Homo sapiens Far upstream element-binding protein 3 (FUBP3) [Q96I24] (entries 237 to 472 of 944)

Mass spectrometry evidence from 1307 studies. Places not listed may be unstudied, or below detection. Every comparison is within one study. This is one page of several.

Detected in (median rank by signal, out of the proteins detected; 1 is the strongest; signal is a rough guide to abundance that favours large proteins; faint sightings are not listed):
- HEK293 Flp-In cells  rank 1100 of 8400 (1 study)
- HFFF-TERT fibroblasts  rank 1000 of 6900 (2 studies, 890 to 1100)
- A549-ACE2 cells (Homo sapiens with Severe acute respiratory syndrome coronavirus 2)  rank 910 of 5700 (3 studies, 630 to 1000)
- Calu-3 cells (Homo sapiens with Severe acute respiratory syndrome coronavirus 2)  rank 1000 of 7400 (4 studies, 700 to 1600)
- A549 cells (Homo sapiens with Influenza A virus)  rank 1000 of 7100 (4 studies, 800 to 1200)
- H4 cells  rank 870 of 5100 (1 study)
- HPNE cells  rank 860 of 4900 (1 study)
- A549-hACE2 cells (Homo sapiens with Severe acute respiratory syndrome coronavirus 2)  rank 1000 of 6700 (1 study)
- MCF7-TR cells  rank 440 of 1300 (1 study)
- HCT116 cells  rank 880 of 5100 (34 studies, middle half 720 to 1000)
- mammary xenograft tumor (Homo sapiens with Mus musculus)  rank 1100 of 8100 (1 study)
- CCRF-CEM cells  rank 740 of 3600 (1 study)
- SK-N-BE(2)-C cells  rank 840 of 4700 (1 study)
- intestine  rank 620 of 2600 (1 study)
- A549-hACE2 cells  rank 1000 of 6700 (1 study)
- bone marrow plasma cells  rank 870 of 4900 (2 studies, 590 to 1100)
- trophoblast stem cells  rank 890 of 5200 (2 studies, 620 to 1200)
- cortical organoids  rank 860 of 4900 (4 studies, 760 to 2500)
- HFFF-TERT fibroblasts (Homo sapiens with Vaccinia virus)  rank 1000 of 6900 (2 studies, 920 to 1100)
- pancreas  rank 830 of 4500 (5 studies, 330 to 1800)
- BPH1 cells  rank 490 of 1600 (1 study)
- bronchial epithelial cells (Homo sapiens with Severe acute respiratory syndrome coronavirus 2)  rank 910 of 5400 (1 study)
- SCC13 cells  rank 820 of 4400 (1 study)
- CD34+ hematopoietic stem/progenitor cells  rank 1000 of 7000 (1 study)
- LUHMES cells  rank 860 of 4700 (2 studies, 450 to 1300)
- A549 cells (Homo sapiens with Human adenovirus C serotype 5)  rank 940 of 5600 (1 study)
- MFM223 and MDA-MB-231 cells  rank 1000 of 6900 (1 study)
- TT cells  rank 1100 of 8100 (1 study)
- cancer-associated fibroblasts  rank 1000 of 6700 (2 studies, 890 to 1200)
- neural stem cells  rank 1200 of 8400 (2 studies, 890 to 1400)
- ACHN cells  rank 740 of 3400 (1 study)
- induced neurons  rank 960 of 5900 (5 studies, 770 to 1500)
- PLB-985 cells  rank 970 of 5900 (1 study)
- bronchial epithelial cells (Homo sapiens with Severe acute respiratory syndrome-related coronavirus)  rank 930 of 5400 (1 study)
- ARPE-19 cells  rank 1000 of 6600 (2 studies, 740 to 1300)
- MDA-MB-435 cells  rank 570 of 2000 (1 study)
- valve interstitial cells  rank 1100 of 7600 (1 study)
- A549-ACE2 cells  rank 950 of 5700 (3 studies, 690 to 990)
- KM12 cells  rank 940 of 5500 (2 studies, 880 to 990)
- DKFZ-BT40 cells  rank 950 of 5600 (1 study)
- UM-UC-3 cells  rank 810 of 4100 (2 studies, 550 to 1100)
- RT-112 cells  rank 640 of 2600 (2 studies, 580 to 700)
- Ewing sarcoma cells  rank 1100 of 7300 (1 study)
- T-ALL cells  rank 880 of 4800 (2 studies, 770 to 980)
- ALL-SIL cells  rank 730 of 3300 (1 study)
- NALM-6 cells  rank 1200 of 8100 (1 study)
- UPMM2 cells  rank 700 of 3000 (1 study)
- LP-1 cells  rank 1200 of 8100 (1 study)
- NCI-H292 cells  rank 990 of 6000 (1 study)
- MRC-5 cells  rank 880 of 4700 (2 studies, 740 to 1000)
- Expi293F cells  rank 750 of 3400 (1 study)
- KBM-7 cells  rank 1100 of 7500 (1 study)
- trophectoderm-like cells  rank 1200 of 8600 (1 study)
- colon cancer cells  rank 1000 of 6100 (1 study)
- A549-ACE2 cells (Homo sapiens with Severe acute respiratory syndrome-related coronavirus)  rank 980 of 5700 (1 study)
- BT-20 cells  rank 1000 of 6000 (2 studies, 850 to 1200)
- HSB-2 cells  rank 750 of 3300 (1 study)
- P12-ICHIKAWA cells  rank 750 of 3300 (1 study)
- WM239A cells  rank 1100 of 7200 (1 study)
- coronary artery endothelial cells  rank 900 of 4700 (3 studies, 780 to 1400)
- prostate cancer organoids  rank 1100 of 7100 (1 study)
- spleen  rank 740 of 3200 (1 study)
- aortic smooth muscle cells  rank 950 of 5300 (1 study)
- MV4-11 cells  rank 1000 of 6300 (6 studies, 630 to 1900)
- breast tumor  rank 840 of 4100 (7 studies, 560 to 1400)
- ML-2 cells  rank 1000 of 5800 (1 study)
- HD-MB03 cells  rank 870 of 4300 (2 studies, 780 to 960)
- astrocytes (Homo sapiens with Human immunodeficiency virus 1 with Severe acute respiratory syndrome coronavirus 2)  rank 990 of 5600 (1 study)
- CuFi-5 cells  rank 800 of 3700 (1 study)
- glioblastoma cells  rank 940 of 5000 (6 studies, 610 to 1300)
- hepatic stellate cells  rank 1100 of 6400 (1 study)
- pancreatic cancer cell lines  rank 790 of 3500 (1 study)
- AC16 cells  rank 1100 of 6500 (2 studies, 860 to 1300)
- SiHa cells (Homo sapiens with Human papillomavirus type 16)  rank 840 of 3900 (1 study)
- mesenchymal stem cells  rank 920 of 4800 (4 studies, 620 to 1700)
- pancreatic duct-like organoids  rank 960 of 5200 (2 studies, 830 to 1100)
- HMC3 cells  rank 1200 of 8100 (2 studies, 660 to 1700)
- meibomian gland carcinoma cells  rank 820 of 3800 (1 study)
- pheochromocytoma cells  rank 810 of 3600 (1 study)
- neural progenitor cells  rank 1000 of 5700 (5 studies, 770 to 1300)
- MOLT-16 cells  rank 780 of 3400 (1 study)
- astrocytes (Homo sapiens with Severe acute respiratory syndrome coronavirus 2)  rank 1000 of 5600 (1 study)
- A549 cells (Homo sapiens with Severe acute respiratory syndrome coronavirus 2)  rank 860 of 4100 (4 studies, 770 to 1200)
- cerebral organoids  rank 990 of 5400 (9 studies, middle half 760 to 1200)
- OMM2.3 cells  rank 770 of 3300 (1 study)
- differentiated SH-SY5Y cells  rank 490 of 1300 (1 study)
- DKFZ-BT66 cells  rank 1000 of 5700 (1 study)
- brain endothelial cells  rank 1200 of 8500 (1 study)
- mature monocyte-derived dendritic cells (Homo sapiens with human herpesvirus 2)  rank 840 of 3800 (1 study)
- KG-1 cells  rank 1100 of 6000 (1 study)
- medulloblastoma tumor  rank 1200 of 8300 (1 study)
- 451Lu cells  rank 860 of 4000 (1 study)
- A375R cells  rank 1000 of 5600 (1 study)
- HPDE cells  rank 690 of 2500 (1 study)
- HGEK-16 gingival keratinocytes (Homo sapiens with Aggregatibacter aphrophilus)  rank 790 of 3300 (1 study)
- MDA-MB-231 cells  rank 920 of 4500 (37 studies, middle half 760 to 1000)
- glioblastoma tumor  rank 770 of 3100 (1 study)
- pancreatic stroma  rank 1000 of 5300 (1 study)
- EOL-1 cells  rank 1100 of 5900 (1 study)
- LPS141 cells  rank 1100 of 6600 (1 study)
- kidney organoids  rank 860 of 3800 (2 studies, 840 to 870)
- A549 cells (Homo sapiens with Influenza B virus)  rank 1000 of 5300 (1 study)
- K562 cells  rank 1100 of 5900 (23 studies, middle half 750 to 1200)
- THP-1 cells (Homo sapiens with Mycobacterium marinum)  rank 760 of 3100 (1 study)
- HUVEC  rank 1100 of 6000 (7 studies, 940 to 1600)
- SET-2 cells  rank 1100 of 5900 (1 study)
- NIH:OVCAR-3 cells  rank 980 of 4900 (1 study)
- LNCaP AI cells  rank 1100 of 6700 (1 study)
- ECRF24 cells  rank 800 of 3300 (1 study)
- lung endothelial cells  rank 1300 of 8500 (1 study)
- B-ALL cells  rank 600 of 1800 (1 study)
- KCNR cells  rank 1300 of 8700 (1 study)
- HGEK-16 gingival keratinocytes (Homo sapiens with Aggregatibacter aphrophilus with Aggregatibacter actinomycetemcomitans)  rank 810 of 3300 (1 study)
- T47D cells  rank 910 of 4300 (8 studies, middle half 810 to 1100)
- BxPC-3 cells  rank 810 of 3300 (3 studies, 620 to 810)
- CHLA-266 cells  rank 730 of 2700 (1 study)
- ES-2 cells  rank 980 of 4800 (1 study)
- cardiac endothelial cells  rank 1300 of 8400 (1 study)
- WaGa cells (Homo sapiens with Merkel cell polyomavirus)  rank 910 of 4200 (1 study)
- DLD-1 cells  rank 870 of 3800 (9 studies, middle half 630 to 930)
- HGEK-16 gingival keratinocytes (Homo sapiens with Aggregatibacter actinomycetemcomitans)  rank 810 of 3300 (1 study)
- blood outgrowth endothelial cells  rank 1300 of 8300 (1 study)
- kidney endothelial cells  rank 1300 of 8500 (1 study)
- HEL cells  rank 1000 of 5500 (1 study)
- patient-derived glioblastoma cells  rank 900 of 4100 (1 study)
- NCI-H838 cells  rank 800 of 3100 (1 study)
- AGS cells  rank 1000 of 5300 (3 studies, 920 to 1100)
- HepG2 cells  rank 1100 of 6000 (20 studies, middle half 890 to 1500)
- HGEK-16 gingival keratinocytes  rank 790 of 3100 (1 study)
- skin fibroblasts  rank 910 of 4100 (9 studies, middle half 820 to 1100)
- cultured cancer cells  rank 1300 of 8300 (1 study)
- cardiac microtissue  rank 820 of 3300 (1 study)
- THP-1 macrophages  rank 900 of 4000 (10 studies, middle half 770 to 1100)
- liver endothelial cells  rank 1300 of 8400 (1 study)
- Caki-2 cells  rank 820 of 3300 (1 study)
- placental villi  rank 820 of 3200 (1 study)
- SIG-M5 cells  rank 1100 of 5800 (1 study)
- KMS-34 cells  rank 990 of 4700 (1 study)
- RS4;11 cells  rank 1100 of 5800 (1 study)
- NB4 cells  rank 1000 of 4900 (2 studies, 930 to 1100)
- nasal mucosa  rank 910 of 4000 (1 study)
- ReN-derived astrocytes  rank 700 of 2300 (1 study)
- GAMG cells  rank 1200 of 7000 (2 studies, 930 to 1500)
- THP-1 cells  rank 970 of 4400 (18 studies, middle half 800 to 1100)
- THP-1 cells (Homo sapiens with Semliki Forest virus)  rank 1000 of 4900 (1 study)
- umbilical vein endothelial cells  rank 940 of 4100 (6 studies, 620 to 2400)
- liver sinusoidal endothelial cells  rank 1200 of 6800 (1 study)
- limbal epithelial stem cells  rank 940 of 4100 (1 study)
- K029A cells  rank 1200 of 6600 (1 study)
- CD4+ T cells  rank 1100 of 5200 (4 studies, 480 to 2200)
- SW1710 cells  rank 740 of 2500 (1 study)
- MKN cells  rank 700 of 2200 (1 study)
- myoblasts (Homo sapiens with Zika virus)  rank 850 of 3300 (1 study)
- MCF10A cells  rank 1000 of 4500 (10 studies, middle half 900 to 1400)
- telencephalic organoids  rank 1100 of 5900 (1 study)
- SKM-1 cells  rank 1200 of 6000 (1 study)
- pluripotent stem cell-derived neurons  rank 950 of 4100 (1 study)
- OCI-AML5 cells  rank 1200 of 5900 (1 study)
- prostate  rank 1000 of 4700 (2 studies, 790 to 1300)
- trophectoderm stem cells  rank 820 of 3000 (1 study)
- RERF-LC-KJ cells  rank 860 of 3300 (1 study)
- iPSC-derived endothelial cells  rank 1200 of 6700 (1 study)
- ovarian tumor  rank 1300 of 7300 (3 studies, 1000 to 1600)
- frontal lobe  rank 820 of 3000 (1 study)
- gingival fibroblasts (Homo sapiens with Human alphaherpesvirus 1)  rank 1100 of 5200 (1 study)
- CHP-212 cells  rank 670 of 1900 (1 study)
- SF188 cells  rank 800 of 2800 (1 study)
- AML blasts  rank 1200 of 5800 (2 studies, 950 to 1400)
- motor cortex  rank 840 of 3000 (1 study)
- bone marrow mesenchymal stromal cells  rank 1100 of 4800 (2 studies, 970 to 1200)
- IMR-32 cells  rank 860 of 3200 (1 study)
- bone marrow stromal stem cells  rank 930 of 3700 (1 study)
- fibroblasts (Homo sapiens with human cytomegalovirus)  rank 1200 of 6600 (1 study)
- SK-MEL-28 cells  rank 1300 of 7000 (2 studies, 1200 to 1300)
- Jurkat cells  rank 1100 of 5600 (19 studies, middle half 970 to 1400)
- embryo  rank 530 of 1200 (1 study)
- JHOC-5 cells  rank 1300 of 6900 (2 studies, 530 to 2000)
- H1975 cells  rank 840 of 3000 (1 study)
- memory T cells  rank 1200 of 5500 (1 study)
- NCI-H1975 cells  rank 1100 of 5500 (2 studies, 740 to 1600)
- H1944 cells  rank 800 of 2700 (1 study)
- HMy2.C1R cells  rank 1400 of 7700 (1 study)
- honeycomb cyst airway  rank 920 of 3500 (1 study)
- MNT-1 cells  rank 1200 of 5800 (2 studies, 1100 to 1200)
- rectal cancer  rank 980 of 4000 (1 study)
- lymphoblastoid cells  rank 940 of 3600 (2 studies, 840 to 1000)
- placental villi (Homo sapiens with Zika virus)  rank 890 of 3200 (1 study)
- Kasumi-1 cells  rank 1000 of 4500 (3 studies, 810 to 1500)
- peripheral blood leukocytes  rank 1000 of 4100 (1 study)
- OKF6/TERT1 cells  rank 1000 of 4100 (1 study)
- U2OS cells  rank 1100 of 5200 (18 studies, middle half 930 to 1400)
- IGROV1 cells  rank 1100 of 5200 (1 study)
- HPAF-II cells  rank 820 of 2700 (3 studies, 740 to 900)
- PC-3 cells  rank 1200 of 5800 (10 studies, middle half 890 to 1500)
- AsPC-1 cells  rank 1000 of 4000 (3 studies, 800 to 1400)
- Merkel cell carcinoma xenograft tumor (Homo sapiens with Mus musculus)  rank 1600 of 11000 (1 study)
- medulloblastoma  rank 1400 of 7700 (2 studies, 1200 to 1600)
- H1688 cells  rank 740 of 2200 (1 study)
- mature monocyte-derived dendritic cells  rank 980 of 3800 (1 study)
- thyroid  rank 700 of 1900 (1 study)
- differentiated neurons  rank 900 of 3200 (1 study)
- ChiPS4 cells  rank 990 of 3900 (1 study)
- HPB-ALL cells  rank 910 of 3200 (1 study)
- ovarian carcinoma  rank 1100 of 4400 (1 study)
- HFE cells  rank 660 of 1700 (1 study)
- dermal microvascular endothelial cells  rank 1300 of 6700 (2 studies, 1000 to 1600)
- MEL202 R625G-DEG cells  rank 1400 of 7900 (1 study)
- left atrium  rank 1200 of 5300 (1 study)
- colorectal cancer organoids  rank 1300 of 6200 (3 studies, 960 to 1400)
- astrocytes  rank 1000 of 4000 (3 studies, 630 to 1100)
- 786-O cells  rank 760 of 2200 (1 study)
- HEL92.1.7 cells  rank 1200 of 5800 (1 study)
- WM-266-4 cells  rank 810 of 2500 (1 study)
- H226 cells  rank 920 of 3100 (1 study)
- U937 cells  rank 1200 of 5400 (6 studies, 710 to 1400)
- stem cell-derived cerebral organoids  rank 1200 of 5600 (1 study)
- T24 cells  rank 900 of 3000 (3 studies, 660 to 1600)
- H441 cells  rank 1400 of 7600 (3 studies, 1100 to 1500)
- leukemic stem/progenitor cells  rank 1500 of 7800 (1 study)
- SD-1 cells  rank 1200 of 5700 (1 study)
- PeTa cells  rank 1000 of 3700 (1 study)
- adipose-derived stem cells  rank 920 of 3100 (1 study)
- epithelial cells  rank 880 of 2900 (1 study)
- SK-MEL-147 cells  rank 1500 of 8000 (1 study)
- mobilized peripheral blood CD34+ cells  rank 1500 of 8300 (1 study)
- intrahepatic cholangiocarcinoma cell lines  rank 860 of 2700 (1 study)
- OCI-AML3 cells  rank 1100 of 4300 (3 studies, 660 to 1400)
- naive T cells  rank 1200 of 5400 (1 study)
- LOUCY cells  rank 1000 of 3600 (1 study)
- monocyte-derived mature dendritic cells  rank 1000 of 3900 (1 study)
- OE19 cells  rank 960 of 3200 (1 study)
- RPTEC/TERT1 cells  rank 970 of 3300 (2 studies, 900 to 1000)
- SUIT-2 cells  rank 800 of 2300 (2 studies, 640 to 970)
- SK-MEL-239 cells  rank 1200 of 4700 (1 study)
- bronchial epithelial cells  rank 1000 of 3700 (3 studies, 840 to 1600)
- enteroids  rank 1300 of 6300 (1 study)